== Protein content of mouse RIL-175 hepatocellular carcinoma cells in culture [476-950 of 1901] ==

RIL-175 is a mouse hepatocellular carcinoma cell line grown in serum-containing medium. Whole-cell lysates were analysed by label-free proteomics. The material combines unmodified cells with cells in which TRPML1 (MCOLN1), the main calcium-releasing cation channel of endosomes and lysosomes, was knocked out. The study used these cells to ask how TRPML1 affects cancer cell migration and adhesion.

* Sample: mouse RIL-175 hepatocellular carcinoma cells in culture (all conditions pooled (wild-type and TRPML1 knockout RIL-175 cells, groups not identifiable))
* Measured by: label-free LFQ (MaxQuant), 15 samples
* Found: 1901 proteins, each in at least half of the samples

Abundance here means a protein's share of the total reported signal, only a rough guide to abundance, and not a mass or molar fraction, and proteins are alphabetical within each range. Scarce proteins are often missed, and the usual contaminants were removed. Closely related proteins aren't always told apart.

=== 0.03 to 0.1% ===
* Acat1 – Acetyl-CoA acetyltransferase, mitochondrial
* Afg2a – ATPase family gene 2 protein homolog A
* Akap1 – A-kinase anchor protein 1, mitochondrial
* Akr1b1 – Aldo-keto reductase family 1 member B1
* Arf1/Arf3 – ADP-ribosylation factor 1
* Asns – Asparagine synthetase [glutamine-hydrolyzing]
* Atp5po – ATP synthase peripheral stalk subunit OSCP, mitochondrial
* Camk2d – Calcium/calmodulin-dependent protein kinase type II subunit delta
* Capzb – F-actin-capping protein subunit beta
* Cavin1 – Caveolae-associated protein 1
* Chmp4b – Charged multivesicular body protein 4b
* Clint1 – Clathrin interactor 1
* Clpp – ATP-dependent Clp protease proteolytic subunit, mitochondrial
* Clptm1 – Putative lipid scramblase CLPTM1
* Cltb – Clathrin light chain B
* Cobll1 – Cordon-bleu protein-like 1
* Cyb5r3 – NADH-cytochrome b5 reductase 3
* Ddx39a – ATP-dependent RNA helicase DDX39A
* Ddx3x/D1Pas1 – ATP-dependent RNA helicase DDX3X
* Dld – Dihydrolipoyl dehydrogenase, mitochondrial
* Dnph1 – 5-hydroxymethyl-dUMP N-hydrolase
* Dpysl2 – Dihydropyrimidinase-related protein 2
* Eif3h – Eukaryotic translation initiation factor 3 subunit H
* Elob – Elongin-B
* Epb41l2 – Band 4.1-like protein 2
* Gars1 – Glycine--tRNA ligase
* Gart – Trifunctional purine biosynthetic protein adenosine-3
* Gclm – Glutamate--cysteine ligase regulatory subunit
* Gdi2 – Rab GDP dissociation inhibitor beta
* Glud1 – Glutamate dehydrogenase 1, mitochondrial
* Gnai2 – Guanine nucleotide-binding protein G(i) subunit alpha-2
* H2aj – Histone H2A.J
* H2ax – Histone H2AX
* Hprt1 – Hypoxanthine-guanine phosphoribosyltransferase
* Lonp1 – Lon protease homolog, mitochondrial
* Matr3 – Matrin-3
* Mrpl12 – Large ribosomal subunit protein bL12m
* Mtap – S-methyl-5'-thioadenosine phosphorylase
* Myl12b – Myosin regulatory light chain 12B
* Myo1c – Unconventional myosin-Ic
* Naca – Nascent polypeptide-associated complex subunit alpha
* Nap1l1 – Nucleosome assembly protein 1-like 1
* Nap1l4 – Nucleosome assembly protein 1-like 4
* Nudc – Nuclear migration protein nudC
* Nup93 – Nuclear pore complex protein Nup93
* Paics – Bifunctional phosphoribosylaminoimidazole carboxylase/phosphoribosylaminoimidazole succinocarboxamide synthetase
* Pcnp – PEST proteolytic signal-containing nuclear protein
* Pdap1 – 28 kDa heat- and acid-stable phosphoprotein
* Pdhb – Pyruvate dehydrogenase E1 component subunit beta, mitochondrial
* Pdia6 – Protein disulfide-isomerase A6
* Pdlim5 – PDZ and LIM domain protein 5
* Pgls – 6-phosphogluconolactonase
* Pgm1 – Phosphoglucomutase-1
* Polr2e – DNA-directed RNA polymerases I, II, and III subunit RPABC1
* Ppib – Peptidyl-prolyl cis-trans isomerase B
* Psmb3 – Proteasome subunit beta type-3
* Psmc1 – 26S proteasome regulatory subunit 4
* Psmd9 – 26S proteasome non-ATPase regulatory subunit 9
* Psph – Phosphoserine phosphatase
* Puf60 – Poly(U)-binding-splicing factor PUF60
* Rars1 – Arginine--tRNA ligase, cytoplasmic
* Rbmxl1 – RNA binding motif protein, X-linked-like-1
* Rpl38 – Large ribosomal subunit protein eL38
* Rpn1 – Dolichyl-diphosphooligosaccharide--protein glycosyltransferase subunit 1
* Rps23 – Small ribosomal subunit protein uS12
* Ruvbl1 – RuvB-like 1
* Sae1 – SUMO-activating enzyme subunit 1
* Sdha – Succinate dehydrogenase [ubiquinone] flavoprotein subunit, mitochondrial
* Snap23 – Synaptosomal-associated protein 23
* Snd1 – Staphylococcal nuclease domain-containing protein 1
* Snrpd3 – Small nuclear ribonucleoprotein Sm D3
* Srsf5 – Serine/arginine-rich splicing factor 5
* Stmn1 – Stathmin
* Strap – Serine-threonine kinase receptor-associated protein
* Suclg1 – Succinate--CoA ligase [ADP/GDP-forming] subunit alpha, mitochondrial
* Syncrip – Heterogeneous nuclear ribonucleoprotein Q
* Tcof1 – Treacle protein
* Tfrc – Transferrin receptor protein 1
* Thrap3 – Thyroid hormone receptor-associated protein 3
* Tomm34 – Mitochondrial import receptor subunit TOM34
* Tra2b – Transformer-2 protein homolog beta
* Txnl1 – Thioredoxin-like protein 1
* Vamp3 – Vesicle-associated membrane protein 3
* Vasp – Vasodilator-stimulated phosphoprotein
* Vat1 – Synaptic vesicle membrane protein VAT-1 homolog
* Vcl – Vinculin

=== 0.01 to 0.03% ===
* Acaa2 – 3-ketoacyl-CoA thiolase, mitochondrial
* Acadm – Medium-chain specific acyl-CoA dehydrogenase, mitochondrial
* Acat2 – Acetyl-CoA acetyltransferase, cytosolic
* Acin1 – Apoptotic chromatin condensation inducer in the nucleus
* Acly – ATP-citrate synthase
* Acsf2 – Medium-chain acyl-CoA ligase ACSF2, mitochondrial
* Actr1a – Alpha-centractin
* Adh5 – Alcohol dehydrogenase class-3
* Afg3l2 – Mitochondrial inner membrane m-AAA protease component AFG3L2
* Agfg1 – Arf-GAP domain and FG repeat-containing protein 1
* Agps – Alkyldihydroxyacetonephosphate synthase, peroxisomal
* Aifm1 – Apoptosis-inducing factor 1, mitochondrial
* Aimp2 – Aminoacyl tRNA synthase complex-interacting multifunctional protein 2
* Ak2 – Adenylate kinase 2, mitochondrial
* Aldh9a1 – 4-trimethylaminobutyraldehyde dehydrogenase
* Alyref – THO complex subunit 4
* Anp32b – Acidic leucine-rich nuclear phosphoprotein 32 family member B
* Anp32e – Acidic leucine-rich nuclear phosphoprotein 32 family member E
* Anxa7 – Annexin A7
* Ap2a1 – AP-2 complex subunit alpha-1
* Apex1 – DNA repair nuclease/redox regulator APEX1
* Api5 – Apoptosis inhibitor 5
* Arcn1 – Coatomer subunit delta
* Arhgap1 – Rho GTPase-activating protein 1
* Arpc1b – Actin-related protein 2/3 complex subunit 1B
* Arpc4 – Actin-related protein 2/3 complex subunit 4
* Arpc5 – Actin-related protein 2/3 complex subunit 5
* Atox1 – Copper transport protein ATOX1
* Atp5f1c – ATP synthase F(1) complex subunit gamma, mitochondrial
* Atp5me – ATP synthase F(0) complex subunit e, mitochondrial
* Atp5mf – ATP synthase F(0) complex subunit f, mitochondrial
* Atp6v1b2 – V-type proton ATPase subunit B, brain isoform
* Atxn10 – Ataxin-10
* Atxn2l – Ataxin-2-like protein
* Btf3 – Transcription factor BTF3
* Bzw1 – eIF5-mimic protein 2
* C1qbp – Complement component 1 Q subcomponent-binding protein, mitochondrial
* Cad – Multifunctional protein CAD
* Capn2 – Calpain-2 catalytic subunit
* Capns1 – Calpain small subunit 1
* Capza2 – F-actin-capping protein subunit alpha-2
* Cars1 – Cysteine--tRNA ligase, cytoplasmic
* Casp3 – Caspase-3
* Casp8 – Caspase-8
* Cat – Catalase
* Cavin2 – Caveolae-associated protein 2
* Cbx5 – Chromobox protein homolog 5
* Ccdc12 – Coiled-coil domain-containing protein 12
* Cd44 – CD44 antigen
* Cdc37 – Hsp90 co-chaperone Cdc37
* Cdk1 – Cyclin-dependent kinase 1
* Cfdp1 – Craniofacial development protein 1
* Chchd2 – Coiled-coil-helix-coiled-coil-helix domain-containing protein 2
* Chd4 – Chromodomain-helicase-DNA-binding protein 4
* Chordc1 – Cysteine and histidine-rich domain-containing protein 1
* Chtop – Chromatin target of PRMT1 protein
* Clta – Clathrin light chain A
* Clu – Clusterin
* Cmpk1 – UMP-CMP kinase
* Cnpy2 – Protein canopy homolog 2
* Copa – Coatomer subunit alpha
* Cops4 – COP9 signalosome complex subunit 4
* Coro1b – Coronin-1B
* Coro1c – Coronin-1C
* Cotl1 – Coactosin-like protein
* Cpne1 – Copine-1
* Cpsf6 – Cleavage and polyadenylation specificity factor subunit 6
* Cpt2 – Carnitine O-palmitoyltransferase 2, mitochondrial
* Cse1l – Exportin-2
* Csnk2a2 – Casein kinase II subunit alpha'
* Csnk2b – Casein kinase II subunit beta
* Cstf2 – Cleavage stimulation factor subunit 2
* Ctnnd1 – Catenin delta-1
* Ctsb – Cathepsin B
* Cwc15 – Spliceosome-associated protein CWC15 homolog
* Cxadr – Coxsackievirus and adenovirus receptor homolog
* Cyb5a – Cytochrome b5
* Cyfip1/Cyfip2 – Cytoplasmic FMR1-interacting protein 1
* Dars1 – Aspartate--tRNA ligase, cytoplasmic
* Dbnl – Drebrin-like protein
* Ddb1 – DNA damage-binding protein 1
* Ddost – Dolichyl-diphosphooligosaccharide--protein glycosyltransferase 48 kDa subunit
* Ddx1 – ATP-dependent RNA helicase DDX1
* Ddx17 – Probable ATP-dependent RNA helicase DDX17
* Ddx20 – Probable ATP-dependent RNA helicase DDX20
* Ddx27 – Probable ATP-dependent RNA helicase DDX27
* Ddx46 – Probable ATP-dependent RNA helicase DDX46
* Denr – Density-regulated protein
* Dhrs1 – Dehydrogenase/reductase SDR family member 1
* Dnm2 – Dynamin-2
* Dnmt1 – DNA (cytosine-5)-methyltransferase 1
* Dynll2 – Dynein light chain 2, cytoplasmic
* Echs1 – Enoyl-CoA hydratase, mitochondrial
* Eea1 – Early endosome antigen 1
* Eftud2 – 116 kDa U5 small nuclear ribonucleoprotein component
* Eif1 – Eukaryotic translation initiation factor 1
* Eif2s2 – Eukaryotic translation initiation factor 2 subunit 2
* Eif3c – Eukaryotic translation initiation factor 3 subunit C
* Eif3d – Eukaryotic translation initiation factor 3 subunit D
* Eif3l – Eukaryotic translation initiation factor 3 subunit L
* Eif4e – Eukaryotic translation initiation factor 4E
* Eif4h – Eukaryotic translation initiation factor 4H
* Eif5b – Eukaryotic translation initiation factor 5B
* Eloc – Elongin-C
* Eno3 – Beta-enolase
* Ensa – Alpha-endosulfine
* Eny2 – Transcription and mRNA export factor ENY2
* Epha2 – Ephrin type-A receptor 2
* Eps8 – Epidermal growth factor receptor kinase substrate 8
* Erp44 – Endoplasmic reticulum resident protein 44
* Etf1 – Eukaryotic peptide chain release factor subunit 1
* Etfb – Electron transfer flavoprotein subunit beta
* FAM120A – Constitutive coactivator of PPAR-gamma-like protein 1
* Far1 – Fatty acyl-CoA reductase 1
* Farsa – Phenylalanine--tRNA ligase alpha subunit
* Fen1 – Flap endonuclease 1
* Fh – Fumarate hydratase, mitochondrial
* Fip1l1 – Pre-mRNA 3'-end-processing factor FIP1
* Fkbp2 – Peptidyl-prolyl cis-trans isomerase FKBP2
* Fkbp8 – Peptidyl-prolyl cis-trans isomerase FKBP8
* Fmr1 – Fragile X messenger ribonucleoprotein 1
* Ftsj3 – pre-rRNA 2'-O-ribose RNA methyltransferase FTSJ3
* Fubp1 – Far upstream element-binding protein 1
* Fxr1 – RNA-binding protein FXR1
* G6pdx – Glucose-6-phosphate 1-dehydrogenase X
* Ganab – Neutral alpha-glucosidase AB
* Gar1 – H/ACA ribonucleoprotein complex subunit 1
* Gfm1 – Elongation factor G, mitochondrial
* Glg1 – Golgi apparatus protein 1
* Glo1 – Lactoylglutathione lyase
* Gls – Glutaminase kidney isoform, mitochondrial
* Gmfb – Glia maturation factor beta
* Gmps – GMP synthase [glutamine-hydrolyzing]
* Gnai3 – Guanine nucleotide-binding protein G(i) subunit alpha-3
* Gnas – Guanine nucleotide-binding protein G(s) subunit alpha isoforms XLas
* Gnb1 – Guanine nucleotide-binding protein G(I)/G(S)/G(T) subunit beta-1
* Gnb2 – Guanine nucleotide-binding protein G(I)/G(S)/G(T) subunit beta-2
* Gpd2 – Glycerol-3-phosphate dehydrogenase, mitochondrial
* Gspt1 – Eukaryotic peptide chain release factor GTP-binding subunit ERF3A
* Gsr – Glutathione reductase, mitochondrial
* Hadh – Hydroxyacyl-coenzyme A dehydrogenase, mitochondrial
* Hadha – Trifunctional enzyme subunit alpha, mitochondrial
* Hcfc1 – Host cell factor 1
* Hdac2 – Histone deacetylase 2
* Hk2 – Hexokinase-2
* Hmox2 – Heme oxygenase 2
* Hnrnpa0 – Heterogeneous nuclear ribonucleoprotein A0
* Hnrnpdl – Heterogeneous nuclear ribonucleoprotein D-like
* Hnrnpll – Heterogeneous nuclear ribonucleoprotein L-like
* Hnrnpul2 – Heterogeneous nuclear ribonucleoprotein U-like protein 2
* Hras – GTPase HRas
* Hsd17b10 – 3-hydroxyacyl-CoA dehydrogenase type-2
* Hsd17b12 – Very-long-chain 3-oxoacyl-CoA reductase
* Hsd17b4 – Peroxisomal multifunctional enzyme type 2
* Hyou1 – Hypoxia up-regulated protein 1
* Ide – Insulin-degrading enzyme
* Idh2 – Isocitrate dehydrogenase [NADP], mitochondrial
* Idh3a – Isocitrate dehydrogenase [NAD] subunit alpha, mitochondrial
* Idi1 – Isopentenyl-diphosphate Delta-isomerase 1
* Ifi211/Ifi205a – Interferon-activable protein 211
* Immt – MICOS complex subunit Mic60
* Impa1 – Inositol monophosphatase 1
* Ipo5 – Importin-5
* Iqgap1 – Ras GTPase-activating-like protein IQGAP1
* Irf2bp2 – Interferon regulatory factor 2-binding protein 2
* Itga3 – Integrin alpha-3
* Itm2b – Integral membrane protein 2B
* Jpt2 – Jupiter microtubule associated homolog 2
* Kif5b – Kinesin-1 heavy chain
* Kpna2 – Importin subunit alpha-1
* Kpna3 – Importin subunit alpha-4
* Lamb1 – Laminin subunit beta-1
* Lars1 – Leucine--tRNA ligase, cytoplasmic
* Lbr – Delta(14)-sterol reductase LBR
* Lgals4 – Galectin-4
* Lgals9 – Galectin-9
* Lima1 – LIM domain and actin-binding protein 1
* Lnpk – Endoplasmic reticulum junction formation protein lunapark
* Lpp – Lipoma-preferred partner homolog
* Lta4h – Leukotriene A-4 hydrolase
* Lyar – Cell growth-regulating nucleolar protein
* Macroh2a1 – Core histone macro-H2A.1
* Maoa – Amine oxidase [flavin-containing] A
* Map2k1 – Dual specificity mitogen-activated protein kinase kinase 1
* Map4 – Microtubule-associated protein 4
* Mapk1 – Mitogen-activated protein kinase 1
* Marcksl1 – MARCKS-related protein
* Mars1 – Methionine--tRNA ligase, cytoplasmic
* Mat2a – S-adenosylmethionine synthase isoform type-2
* Mcm2 – DNA replication licensing factor MCM2
* Mcm5 – DNA replication licensing factor MCM5
* Mcm6 – DNA replication licensing factor MCM6
* Mcm7 – DNA replication licensing factor MCM7
* Mcu – Calcium uniporter protein, mitochondrial
* Me1 – NADP-dependent malic enzyme
* Mpp1 – 55 kDa erythrocyte membrane protein
* Mri1 – Methylthioribose-1-phosphate isomerase
* Msh2 – DNA mismatch repair protein Msh2
* Msto1 – Protein misato homolog 1
* Mta2 – Metastasis-associated protein MTA2
* Mtarc2 – Mitochondrial amidoxime reducing component 2
* Mtch2 – Mitochondrial carrier homolog 2
* Mtdh – Protein LYRIC
* Mtpn – Myotrophin
* Mvp – Major vault protein
* Myef2 – Myelin expression factor 2
* Myo5a – Unconventional myosin-Va
* Naa50 – N-alpha-acetyltransferase 50
* Nars1 – Asparagine--tRNA ligase, cytoplasmic
* Nasp – Nuclear autoantigenic sperm protein
* Naxe – NAD(P)H-hydrate epimerase
* Ndufs1 – NADH-ubiquinone oxidoreductase 75 kDa subunit, mitochondrial
* Nifk – MKI67 FHA domain-interacting nucleolar phosphoprotein
* Nmt1 – Glycylpeptide N-tetradecanoyltransferase 1
* Nop10 – H/ACA ribonucleoprotein complex subunit 3
* Nop2 – 28S rRNA (cytosine-C(5))-methyltransferase
* Nop56 – Nucleolar protein 56
* Nop58 – Nucleolar protein 58
* Nsdhl – Sterol-4-alpha-carboxylate 3-dehydrogenase, decarboxylating
* Nsun2 – RNA cytosine C(5)-methyltransferase NSUN2
* Nudt21 – Cleavage and polyadenylation specificity factor subunit 5
* Numa1 – Nuclear mitotic apparatus protein 1
* Nutf2 – Nuclear transport factor 2
* Ogdh – 2-oxoglutarate dehydrogenase complex component E1
* Ola1 – Obg-like ATPase 1
* Otub1 – Ubiquitin thioesterase OTUB1
* Pafah1b3 – Platelet-activating factor acetylhydrolase IB subunit alpha1
* Pak2 – Serine/threonine-protein kinase PAK 2
* Pck2 – Phosphoenolpyruvate carboxykinase [GTP], mitochondrial
* Pdcd5 – Programmed cell death protein 5
* Pdcd6ip – Programmed cell death 6-interacting protein
* Pdha1 – Pyruvate dehydrogenase E1 component subunit alpha, somatic form, mitochondrial
* Pdlim1 – PDZ and LIM domain protein 1
* Pfas – Phosphoribosylformylglycinamidine synthase
* Pfdn5 – Prefoldin subunit 5
* Pgm2 – Phosphopentomutase
* Pin4 – Peptidyl-prolyl cis-trans isomerase NIMA-interacting 4
* Pls3 – Plastin-3
* Plscr1 – Phospholipid scramblase 1
* Pnp – Purine nucleoside phosphorylase
* Por – NADPH--cytochrome P450 reductase
* Ppa1 – Inorganic pyrophosphatase
* Ppp1cb – Serine/threonine-protein phosphatase PP1-beta catalytic subunit
* Prdx3 – Thioredoxin-dependent peroxide reductase, mitochondrial
* Prdx5 – Peroxiredoxin-5, mitochondrial
* Prpf19 – Pre-mRNA-processing factor 19
* Prpf8 – Pre-mRNA-processing-splicing factor 8
* Prrc2c – Protein PRRC2C
* Psma2 – Proteasome subunit alpha type-2
* Psma3 – Proteasome subunit alpha type-3
* Psma4 – Proteasome subunit alpha type-4
* Psma6 – Proteasome subunit alpha type-6
* Psmb1 – Proteasome subunit beta type-1
* Psmb4 – Proteasome subunit beta type-4
* Psmb5 – Proteasome subunit beta type-5
* Psmc5 – 26S proteasome regulatory subunit 8
* Psmc6 – 26S proteasome regulatory subunit 10B
* Psmd1 – 26S proteasome non-ATPase regulatory subunit 1
* Psmd11 – 26S proteasome non-ATPase regulatory subunit 11
* Psmd13 – 26S proteasome non-ATPase regulatory subunit 13
* Psmd14 – 26S proteasome non-ATPase regulatory subunit 14
* Psmd3 – 26S proteasome non-ATPase regulatory subunit 3
* Psmd4 – 26S proteasome non-ATPase regulatory subunit 4
* Psmd6 – 26S proteasome non-ATPase regulatory subunit 6
* Psme1 – Proteasome activator complex subunit 1
* Psme2 – Proteasome activator complex subunit 2
* Ptges3 – Prostaglandin E synthase 3
* Ptrh2 – Peptidyl-tRNA hydrolase 2, mitochondrial
* Pura – Transcriptional activator protein Pur-alpha
* Purb – Transcriptional regulator protein Pur-beta
* Pycr3 – Pyrroline-5-carboxylate reductase 3
* Rab14 – Ras-related protein Rab-14
* Rab1b – Ras-related protein Rab-1B
* Rab2a – Ras-related protein Rab-2A
* Rab5c – Ras-related protein Rab-5C
* Rala – Ras-related protein Ral-A
* Raly – RNA-binding protein Raly
* Ranbp2 – E3 SUMO-protein ligase RanBP2
* Rangap1 – Ran GTPase-activating protein 1
* Rap1b – Ras-related protein Rap-1b
* Rbx1 – E3 ubiquitin-protein ligase RBX1
* Rcc1 – Regulator of chromosome condensation
* Rdx – Radixin
* Rnh1 – Ribonuclease inhibitor
* Rnmt – mRNA cap guanine-N(7) methyltransferase
* Rnps1 – RNA-binding protein with serine-rich domain 1
* Rrp12 – RRP12-like protein
* Rtcb – RNA-splicing ligase RtcB homolog
* Rtn3 – Reticulon-3
* S100a4 – Protein S100-A4
* Sap18 – Histone deacetylase complex subunit SAP18
* Sars1 – Serine--tRNA ligase, cytoplasmic
* Scamp3 – Secretory carrier-associated membrane protein 3
* Scp2 – Sterol carrier protein 2
* Sdhb – Succinate dehydrogenase [ubiquinone] iron-sulfur subunit, mitochondrial
* Sec22b – Vesicle-trafficking protein SEC22b
* Sec23b – Protein transport protein Sec23B
* Sec31a – Protein transport protein Sec31A
* Sec62 – Translocation protein SEC62
* Septin7 – Septin-7
* Septin9 – Septin-9
* Sf3a3 – Splicing factor 3A subunit 3
* Sf3b1 – Splicing factor 3B subunit 1
* Sf3b3 – Splicing factor 3B subunit 3
* Sf3b5 – Splicing factor 3B subunit 5
* Sfxn1 – Sideroflexin-1
* Sgpl1 – Sphingosine-1-phosphate lyase 1
* Sh3glb1 – Endophilin-B1
* Skp1 – S-phase kinase-associated protein 1
* Slc12a2 – Solute carrier family 12 member 2
* Slc25a24 – Mitochondrial adenyl nucleotide antiporter SLC25A24
* Slc2a1 – Solute carrier family 2, facilitated glucose transporter member 1
* Slk – STE20-like serine/threonine-protein kinase
* Smc1a – Structural maintenance of chromosomes protein 1A
* Smc2 – Structural maintenance of chromosomes protein 2
* Smc3 – Structural maintenance of chromosomes protein 3
* Smc4 – Structural maintenance of chromosomes protein 4
* Snrnp200 – U5 small nuclear ribonucleoprotein 200 kDa helicase
* Snrnp70 – U1 small nuclear ribonucleoprotein 70 kDa
* Snrpa – U1 small nuclear ribonucleoprotein A
* Snrpb/Snrpn – Small nuclear ribonucleoprotein-associated protein B
* Snrpd1 – Small nuclear ribonucleoprotein Sm D1
* Snrpf – Small nuclear ribonucleoprotein F
* Snx12 – Sorting nexin-12
* Sod2 – Superoxide dismutase [Mn], mitochondrial
* Sorbs2 – Sorbin and SH3 domain-containing protein 2
* Spr – Sepiapterin reductase
* Src – Proto-oncogene tyrosine-protein kinase Src
* Srrm1 – Serine/arginine repetitive matrix protein 1
* Srrt – Serrate RNA effector molecule homolog
* Stom – Stomatin
* Stx12 – Syntaxin-12
* Sucla2 – Succinate--CoA ligase [ADP-forming] subunit beta, mitochondrial
* Sugt1 – Protein SGT1 homolog
* Sumo1 – Small ubiquitin-related modifier 1
* Supt16h – FACT complex subunit SPT16
* Tcea1 – Transcription elongation factor A protein 1
* Tcerg1 – Transcription elongation regulator 1
* Tecr – Very-long-chain enoyl-CoA reductase
* Tes – Testin
* Timm44 – Mitochondrial import inner membrane translocase subunit TIM44
* Timm8a1 – Mitochondrial import inner membrane translocase subunit Tim8 A
* Tjp2 – Tight junction protein 2
* Tmed10 – Transmembrane emp24 domain-containing protein 10
* Tmem59 – Transmembrane protein 59
* Tomm22 – Mitochondrial import receptor subunit TOM22 homolog
* Tomm40 – Mitochondrial import receptor subunit TOM40 homolog
* Tomm70 – Mitochondrial import receptor subunit TOM70
* Top1 – DNA topoisomerase 1
* Tpp2 – Tripeptidyl-peptidase 2
* Trap1 – Heat shock protein 75 kDa, mitochondrial
* Tuba1c – Tubulin alpha-1C chain
* Tuba4a – Tubulin alpha-4A chain
* Tubb6 – Tubulin beta-6 chain
* Twf1 – Twinfilin-1
* Txndc12 – Thioredoxin domain-containing protein 12
* Txndc17 – Thioredoxin domain-containing protein 17
* Txndc5 – Thioredoxin domain-containing protein 5
* U2af1/U2af1l4 – Splicing factor U2AF 35 kDa subunit
* U2af2 – Splicing factor U2AF 65 kDa subunit
* U2surp – U2 snRNP-associated SURP motif-containing protein
* Uba2 – SUMO-activating enzyme subunit 2
* Ube2c – Ubiquitin-conjugating enzyme E2 C
* Ube2d3/Ube2d2 – Ubiquitin-conjugating enzyme E2 D3
* Ube2i – SUMO-conjugating enzyme UBC9
* Ube2l3 – Ubiquitin-conjugating enzyme E2 L3
* Ube2m – NEDD8-conjugating enzyme Ubc12
* Ube2v1 – Ubiquitin-conjugating enzyme E2 variant 1
* Ube2z – Ubiquitin-conjugating enzyme E2 Z
* Ubxn1 – UBX domain-containing protein 1
* Umps – Uridine 5'-monophosphate synthase
* Upf1 – Regulator of nonsense transcripts 1
* Uqcrc1 – Cytochrome b-c1 complex subunit 1, mitochondrial
* Uso1 – General vesicular transport factor p115
* Usp14 – Ubiquitin carboxyl-terminal hydrolase 14
* Usp5 – Ubiquitin carboxyl-terminal hydrolase 5
* Vamp8 – Vesicle-associated membrane protein 8
* Vdac3 – Non-selective voltage-gated ion channel VDAC3
* Vnn1 – Pantetheinase
* Vps35 – Vacuolar protein sorting-associated protein 35
* Wnk1 – Serine/threonine-protein kinase WNK1
* Xrn2 – 5'-3' exoribonuclease 2
* Yap1 – Transcriptional coactivator YAP1
* Ybx3 – Y-box-binding protein 3
* Ythdf1 – YTH domain-containing family protein 1
* Ythdf3 – YTH domain-containing family protein 3
* Zc3h18 – Zinc finger CCCH domain-containing protein 18
* Znrd2 – Protein ZNRD2
* Zyx – Zyxin